**Trypanosoma cruzi Glycosomal membrane protein (Tc00.1047053508231.40)**

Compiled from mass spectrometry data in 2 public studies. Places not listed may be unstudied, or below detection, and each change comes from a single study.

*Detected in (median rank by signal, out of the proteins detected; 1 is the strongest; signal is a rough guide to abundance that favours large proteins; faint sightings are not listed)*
- epimastigotes [rank 320 of 7500 (1 study)]
- trypomastigotes [rank 420 of 3400 (1 study)]
- amastigotes [rank 490 of 4700 (1 study)]
- cultured cells [rank 890 of 1900 (1 study)]